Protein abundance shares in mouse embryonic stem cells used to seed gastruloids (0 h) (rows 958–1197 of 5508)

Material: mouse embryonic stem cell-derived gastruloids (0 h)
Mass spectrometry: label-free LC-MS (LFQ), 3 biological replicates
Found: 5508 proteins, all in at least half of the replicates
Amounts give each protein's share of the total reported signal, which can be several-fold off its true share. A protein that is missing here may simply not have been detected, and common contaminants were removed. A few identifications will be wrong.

gene_name,accession,name,abundance (%)
Mov10,P23249,Putative helicase MOV-10,0.018
Ddx19a,Q61655,ATP-dependent RNA helicase DDX19A,0.018
Psmg1,Q9JK23,Proteasome assembly chaperone 1,0.018
Picalm,Q3TD51,Phosphatidylinositol-binding clathrin assembly protein,0.018
Ddah2,Q99LD8,Putative hydrolase DDAH2,0.018
Itgb1,P09055,Integrin beta-1,0.018
Wdhd1,P59328,WD repeat and HMG-box DNA-binding protein 1,0.018
Sumo1,P63166,Small ubiquitin-related modifier 1,0.017
Pop1,Q9D4G5,"Processing of precursor 1, ribonuclease P/MRP family, (S. cerevisiae)",0.017
Khdrbs1,Q60749,"KH domain-containing, RNA-binding, signal transduction-associated protein 1",0.017
Prpsap1,Q9D0M1,Phosphoribosyl pyrophosphate synthase-associated protein 1,0.017
Eif4h,Q9WUK2,Eukaryotic translation initiation factor 4H,0.017
Edf1,Q9JMG1,Endothelial differentiation-related factor 1,0.017
Cul2,Q9D4H8,Cullin-2,0.017
Jup,Q02257,Junction plakoglobin,0.017
Clta,O08585,Clathrin light chain A,0.017
Dnajc13,G3X922,DnaJ heat shock protein family (Hsp40) member C13,0.017
Oat,P29758,"Ornithine aminotransferase, mitochondrial",0.017
Tpd52l2,Q9CYZ2,Tumor protein D54,0.017
Nop14,Q8R3N1,Nucleolar protein 14,0.017
Rfc4,Q99J62,Replication factor C subunit 4,0.017
Ppil1,Q9D0W5,Peptidyl-prolyl cis-trans isomerase-like 1,0.017
Txlna,Q6PAM1,Alpha-taxilin,0.017
Pdcd5,P56812,Programmed cell death protein 5,0.017
Sart1,Q9Z315,U4/U6.U5 tri-snRNP-associated protein 1,0.017
Timm13,P62075,Mitochondrial import inner membrane translocase subunit Tim13,0.017
Ube2o,Q6ZPJ3,(E3-independent) E2 ubiquitin-conjugating enzyme UBE2O,0.017
Dcps,Q9DAR7,m7GpppX diphosphatase,0.017
Acsl4,Q9QUJ7,Long-chain-fatty-acid--CoA ligase 4,0.017
Ubap2,Q91VX2,Ubiquitin-associated protein 2,0.017
Ybx3,Q9JKB3,Y-box-binding protein 3,0.017
Kdm1a,Q6ZQ88,Lysine-specific histone demethylase 1A,0.017
Carm1,Q9WVG6,Histone-arginine methyltransferase CARM1,0.017
Pbdc1,Q9D0B6,Protein PBDC1,0.017
Luc7l2,Q7TNC4,Putative RNA-binding protein Luc7-like 2,0.017
Lrrc40,Q9CRC8,Leucine-rich repeat-containing protein 40,0.017
Diaph1,O08808,Protein diaphanous homolog 1,0.017
Atrx,Q61687,Transcriptional regulator ATRX,0.017
Mrpl12,Q9DB15,Large ribosomal subunit protein bL12m,0.017
Rab5a,Q9CQD1,Ras-related protein Rab-5A,0.017
Nxf1,Q99JX7,Nuclear RNA export factor 1,0.017
Pfkp,Q9WUA3,"ATP-dependent 6-phosphofructokinase, platelet type",0.017
Wdr3,Q8BHB4,WD repeat-containing protein 3,0.017
Fxr2,Q6P5B5,FMR1 autosomal homolog 2,0.017
Srp72,F8VQC1,Signal recognition particle subunit SRP72,0.017
Bysl,O54825,Bystin,0.017
Luc7l3,Q5SUF2,Luc7-like protein 3,0.017
Wdr5,P61965,WD repeat-containing protein 5,0.017
Usp10,P52479,Ubiquitin carboxyl-terminal hydrolase 10,0.017
Snx5,Q9D8U8,Sorting nexin-5,0.017
Timm50,Q9D880,Mitochondrial import inner membrane translocase subunit TIM50,0.017
Eno3,P21550,Beta-enolase,0.016
Utf1,Q6J1H4,Undifferentiated embryonic cell transcription factor 1,0.016
Sart3,Q9JLI8,"Spliceosome associated factor 3, U4/U6 recycling protein",0.016
Anxa11,P97384,Annexin A11,0.016
Dnm2,P39054,Dynamin-2,0.016
Nup85,Q8R480,Nuclear pore complex protein Nup85,0.016
Cebpz,P53569,CCAAT/enhancer-binding protein zeta,0.016
Atp5mf,P56135,"ATP synthase F(0) complex subunit f, mitochondrial",0.016
Cul5,Q9D5V5,Cullin-5,0.016
Polr1a,O35134,DNA-directed RNA polymerase I subunit RPA1,0.016
Hsd17b12,O70503,Very-long-chain 3-oxoacyl-CoA reductase,0.016
Ddx20,Q9JJY4,Probable ATP-dependent RNA helicase DDX20,0.016
Cul3,Q9JLV5,Cullin-3,0.016
Kifc1,Q9QWT9,Kinesin-like protein KIFC1,0.016
Celf1,P28659,CUGBP Elav-like family member 1,0.016
Utp18,Q5SSI6,U3 small nucleolar RNA-associated protein 18 homolog,0.016
Senp3,Q9EP97,Sentrin-specific protease 3,0.016
Atp5f1d,Q9D3D9,"ATP synthase F(1) complex subunit delta, mitochondrial",0.016
Ube2z,Q3UE37,Ubiquitin-conjugating enzyme E2 Z,0.016
Agps,Q8C0I1,"Alkyldihydroxyacetonephosphate synthase, peroxisomal",0.016
Ankrd17,Q99NH0,Ankyrin repeat domain-containing protein 17,0.016
Ubxn1,Q922Y1,UBX domain-containing protein 1,0.016
Fen1,P39749,Flap endonuclease 1,0.016
Cherp,Q8CGZ0,Calcium homeostasis endoplasmic reticulum protein,0.016
Chordc1,Q9D1P4,Cysteine and histidine-rich domain-containing protein 1,0.016
Lmna,P48678,Prelamin-A/C,0.016
Naa25,Q8BWZ3,"N-alpha-acetyltransferase 25, NatB auxiliary subunit",0.016
Gstm2,P15626,Glutathione S-transferase Mu 2,0.016
Eif2b5,Q8CHW4,Translation initiation factor eIF2B subunit epsilon,0.016
Atox1,O08997,Copper transport protein ATOX1,0.016
Dhx29,Q6PGC1,ATP-dependent RNA helicase DHX29,0.016
Gtse1,Q8R080,G2 and S phase-expressed protein 1,0.016
Tpx2,A2APB8,Targeting protein for Xklp2,0.016
Nmd3,Q99L48,60S ribosomal export protein NMD3,0.016
Xrn2,Q9DBR1,5'-3' exoribonuclease 2,0.015
Nol6,Q8R5K4,Nucleolar protein 6,0.015
Nudcd3,Q8R1N4,NudC domain-containing protein 3,0.015
Cnn2,Q08093,Calponin-2,0.015
Rbpj,P31266,Recombining binding protein suppressor of hairless,0.015
Gsr,P47791,"Glutathione reductase, mitochondrial",0.015
Eloc,P83940,Elongin-C,0.015
Aifm1,Q9Z0X1,"Apoptosis-inducing factor 1, mitochondrial",0.015
Gga2,Q6P5E6,ADP-ribosylation factor-binding protein GGA2,0.015
Son,Q9QX47,Protein SON,0.015
Rab2a,P53994,Ras-related protein Rab-2A,0.015
Nutf2,P61971,Nuclear transport factor 2,0.015
Hadh,Q61425,"Hydroxyacyl-coenzyme A dehydrogenase, mitochondrial",0.015
Gatad2a,Q8CHY6,Transcriptional repressor p66 alpha,0.015
Eif4e,P63073,Eukaryotic translation initiation factor 4E,0.015
Ncapg,E9PWG6,"Non-SMC condensin I complex, subunit G",0.015
Ubqln4,Q99NB8,Ubiquilin-4,0.015
Lamc1,F8VQJ3,Laminin subunit gamma-1,0.015
Metap1,Q8BP48,Methionine aminopeptidase 1,0.015
Atp5mk,Q78IK2,"ATP synthase F(0) complex subunit k, mitochondrial",0.015
Hsd17b4,P51660,Peroxisomal multifunctional enzyme type 2,0.015
Samhd1,Q60710,Deoxynucleoside triphosphate triphosphohydrolase SAMHD1,0.015
Lrpap1,P55302,Alpha-2-macroglobulin receptor-associated protein,0.015
Qdpr,Q8BVI4,Dihydropteridine reductase,0.015
Lrp2,A2ARV4,Low-density lipoprotein receptor-related protein 2,0.015
Sympk,Q80X82,Symplekin,0.015
Rpl38,Q9JJI8,Large ribosomal subunit protein eL38,0.015
RTRAF,Q9CQE8,"RNA transcription, translation and transport factor protein",0.015
Nifk,Q91VE6,MKI67 FHA domain-interacting nucleolar phosphoprotein,0.015
Cyfip1,Q7TMB8,Cytoplasmic FMR1-interacting protein 1,0.015
Esd,Q9R0P3,S-formylglutathione hydrolase,0.015
C1qbp,O35658,"Complement component 1 Q subcomponent-binding protein, mitochondrial",0.015
Serpinb6,Q60854,Serpin B6,0.015
Rnmt,Q9D0L8,mRNA cap guanine-N(7) methyltransferase,0.015
Sec61b,Q9CQS8,Protein transport protein Sec61 subunit beta,0.015
Pdxdc1,Q99K01,Pyridoxal-dependent decarboxylase domain-containing protein 1,0.015
Ccnb1,P24860,G2/mitotic-specific cyclin-B1,0.015
Pfdn5,Q9WU28,Prefoldin subunit 5,0.015
Bcap31,Q61335,B-cell receptor-associated protein 31,0.015
Mvp,Q9EQK5,Major vault protein,0.015
Sucla2,Q9Z2I9,"Succinate--CoA ligase [ADP-forming] subunit beta, mitochondrial",0.015
Lamb1,P02469,Laminin subunit beta-1,0.015
Gfm1,Q8K0D5,"Elongation factor G, mitochondrial",0.015
Dtymk,P97930,Thymidylate kinase,0.015
Stt3a,P46978,Dolichyl-diphosphooligosaccharide--protein glycosyltransferase subunit STT3A,0.015
Magoh,P61327,Protein mago nashi homolog,0.015
Acad9,Q8JZN5,"Complex I assembly factor ACAD9, mitochondrial",0.015
Eml4,A7ISP9,Echinoderm microtubule-associated protein-like 4,0.015
Nol9,Q3TZX8,Polynucleotide 5'-hydroxyl-kinase NOL9,0.015
Tsn,Q62348,Translin,0.015
Arpc1b,Q9WV32,Actin-related protein 2/3 complex subunit 1B,0.015
Atp5pf,P97450,"ATP synthase peripheral stalk subunit F6, mitochondrial",0.015
Me2,Q99KE1,"NAD-dependent malic enzyme, mitochondrial",0.015
Cops5,O35864,COP9 signalosome complex subunit 5,0.015
Ap2m1,P84091,AP-2 complex subunit mu,0.015
Nipsnap1,O55125,Protein NipSnap homolog 1,0.015
Rfc3,Q8R323,Replication factor C subunit 3,0.015
Ccar1,Q8CH18,Cell division cycle and apoptosis regulator protein 1,0.015
Suclg1,Q9WUM5,"Succinate--CoA ligase [ADP/GDP-forming] subunit alpha, mitochondrial",0.015
Noc2l,Q9WV70,Nucleolar complex protein 2 homolog,0.015
Tecr,Q9CY27,Very-long-chain enoyl-CoA reductase,0.015
Mms19,Q9D071,MMS19 nucleotide excision repair protein homolog,0.015
Utp6,Q8VCY6,U3 small nucleolar RNA-associated protein 6 homolog,0.015
Nup37,Q9CWU9,Nucleoporin Nup37,0.015
Fkbp5,Q64378,Peptidyl-prolyl cis-trans isomerase FKBP5,0.014
Acat2,Q8CAY6,"Acetyl-CoA acetyltransferase, cytosolic",0.014
Ipo11,Q8K2V6,Importin-11,0.014
Brd4,Q9ESU6,Bromodomain-containing protein 4,0.014
Tbca,P48428,Tubulin-specific chaperone A,0.014
Cpsf1,Q9EPU4,Cleavage and polyadenylation specificity factor subunit 1,0.014
Gpx4,O70325,Phospholipid hydroperoxide glutathione peroxidase GPX4,0.014
Prpf4,Q9DAW6,U4/U6 small nuclear ribonucleoprotein Prp4,0.014
Rae1,Q8C570,mRNA export factor,0.014
Grhpr,Q91Z53,Glyoxylate reductase/hydroxypyruvate reductase,0.014
Rps6ka3,P18654,Ribosomal protein S6 kinase alpha-3,0.014
Rps27l,Q6ZWY3,Small ribosomal subunit protein eS27-like,0.014
Xpot,Q9CRT8,Exportin-T,0.014
Pcnp,Q6P8I4,PEST proteolytic signal-containing nuclear protein,0.014
Naa50,Q6PGB6,N-alpha-acetyltransferase 50,0.014
Dbnl,Q62418,Drebrin-like protein,0.014
Zc3h15,Q3TIV5,Zinc finger CCCH domain-containing protein 15,0.014
Mtch2,Q791V5,Mitochondrial carrier homolog 2,0.014
Prpf31,Q8CCF0,U4/U6 small nuclear ribonucleoprotein Prp31,0.014
Ppp1cb,P62141,Serine/threonine-protein phosphatase PP1-beta catalytic subunit,0.014
Rbm12b2/Rbm12b1,Q66JV4,RNA-binding protein 12B-B,0.014
Srsf5,O35326,Serine/arginine-rich splicing factor 5,0.014
Nap1l4,Q78ZA7,Nucleosome assembly protein 1-like 4,0.014
Nop16,Q9CPT5,Nucleolar protein 16,0.014
Pdap1,Q3UHX2,28 kDa heat- and acid-stable phosphoprotein,0.014
Prpf40a,Q9R1C7,Pre-mRNA-processing factor 40 homolog A,0.014
Rbm17,Q8JZX4,Splicing factor 45,0.014
Ndufs3,Q9DCT2,"NADH dehydrogenase [ubiquinone] iron-sulfur protein 3, mitochondrial",0.014
Sdhb,Q9CQA3,"Succinate dehydrogenase [ubiquinone] iron-sulfur subunit, mitochondrial",0.014
Aqr,Q8CFQ3,RNA helicase aquarius,0.014
Aco1,P28271,Cytoplasmic aconitate hydratase,0.014
Ppp6r3,Q922D4,Serine/threonine-protein phosphatase 6 regulatory subunit 3,0.014
Anp32e,P97822,Acidic leucine-rich nuclear phosphoprotein 32 family member E,0.014
Dst,Q91ZU6,Dystonin,0.014
Xrcc6,P23475,X-ray repair cross-complementing protein 6,0.014
Zscan21,Q07231,Zinc finger and SCAN domain-containing protein 21,0.014
Prdx3,P20108,"Thioredoxin-dependent peroxide reductase, mitochondrial",0.014
Gnl2,Q99LH1,Nucleolar GTP-binding protein 2,0.014
Ranbp3,Q9CT10,Ran-binding protein 3,0.014
Wdr75,Q3TI30,WD repeat-containing protein 75 second beta-propeller domain-containing protein,0.014
Znf638,Q61464,Zinc finger protein 638,0.014
Rbm8a,Q9CWZ3,RNA-binding protein 8A,0.014
Grwd1,Q810D6,Glutamate-rich WD repeat-containing protein 1,0.014
Eif2b4,Q61749,Translation initiation factor eIF2B subunit delta,0.014
Ctr9,Q62018,RNA polymerase-associated protein CTR9 homolog,0.014
Gfpt2,Q9Z2Z9,Glutamine--fructose-6-phosphate aminotransferase [isomerizing] 2,0.013
Pitpnb,P53811,Phosphatidylinositol transfer protein beta isoform,0.013
Snrpg,P62309,Small nuclear ribonucleoprotein G,0.013
Ncbp1,Q3UYV9,Nuclear cap-binding protein subunit 1,0.013
Ndufv1,Q91YT0,"NADH dehydrogenase [ubiquinone] flavoprotein 1, mitochondrial",0.013
Sgta,Q8BJU0,Small glutamine-rich tetratricopeptide repeat-containing protein alpha,0.013
Fam98b,Q80VD1,Protein FAM98B,0.013
Txndc5,Q91W90,Thioredoxin domain-containing protein 5,0.013
Pak1ip1,Q9DCE5,p21-activated protein kinase-interacting protein 1,0.013
Ddx24,Q9ESV0,ATP-dependent RNA helicase DDX24,0.013
Acads,Q07417,"Short-chain specific acyl-CoA dehydrogenase, mitochondrial",0.013
Sf3a2,Q62203,Splicing factor 3A subunit 2,0.013
Nup62,Q63850,Nuclear pore glycoprotein p62,0.013
Vwa5a,Q99KC8,von Willebrand factor A domain-containing protein 5A,0.013
Drg2,Q9QXB9,Developmentally-regulated GTP-binding protein 2,0.013
Grb2,Q60631,Growth factor receptor-bound protein 2,0.013
Eed,Q921E6,Polycomb protein EED,0.013
Ik,Q9Z1M8,Protein Red,0.013
Basp1,Q91XV3,Brain acid soluble protein 1,0.013
Prpf3,Q922U1,U4/U6 small nuclear ribonucleoprotein Prp3,0.013
Pawr,Q925B0,PRKC apoptosis WT1 regulator protein,0.013
Eif2b3,B1AUN2,Translation initiation factor eIF2B subunit gamma,0.013
Rps6ka1,P18653,Ribosomal protein S6 kinase alpha-1,0.013
Kif2a,P28740,Kinesin-like protein KIF2A,0.013
Lypla1,P97823,Acyl-protein thioesterase 1,0.013
Hnrnpr,Q8VHM5,Heterogeneous nuclear ribonucleoprotein Q,0.013
Snrpf,P62307,Small nuclear ribonucleoprotein F,0.013
Cul1,Q9WTX6,Cullin-1,0.013
Fabp3,P11404,"Fatty acid-binding protein, heart",0.013
Dlst,Q9D2G2,"Dihydrolipoyllysine-residue succinyltransferase component of 2-oxoglutarate dehydrogenase complex, mitochondrial",0.013
Hadhb,Q99JY0,"Trifunctional enzyme subunit beta, mitochondrial",0.013
Rab14,Q91V41,Ras-related protein Rab-14,0.013
Coro1b,Q9WUM3,Coronin-1B,0.013
Chchd2,Q9D1L0,Coiled-coil-helix-coiled-coil-helix domain-containing protein 2,0.013
Prps1,Q9D7G0,Ribose-phosphate pyrophosphokinase 1,0.013
Papola,Q61183,Poly(A) polymerase alpha,0.013
Cdk12,Q14AX6,Cyclin-dependent kinase 12,0.013
Anxa3,O35639,Annexin A3,0.013
Actr1a,P61164,Alpha-centractin,0.013
Nans,Q99J77,N-acetylneuraminate-9-phosphate synthase,0.013
Dynll2,Q9D0M5,"Dynein light chain 2, cytoplasmic",0.013
Dctn2,Q99KJ8,Dynactin subunit 2,0.013
Clint1,Q99KN9,Clathrin interactor 1,0.013
Cyc1,Q9D0M3,"Cytochrome c1, heme protein, mitochondrial",0.013
Ago2,Q8CJG0,Protein argonaute-2,0.013
Twf1,Q91YR1,Twinfilin-1,0.013